# Daphnia magna APZ42_027257 (Hu li tai shao-like protein)

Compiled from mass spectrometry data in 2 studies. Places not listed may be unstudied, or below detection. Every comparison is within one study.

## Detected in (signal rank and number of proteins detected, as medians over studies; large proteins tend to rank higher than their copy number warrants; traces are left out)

gut [#540 of 5000 (1 study)]
whole body [#1200 of 4400 (1 study)]
whole organism [#1300 of 2300 (1 study)]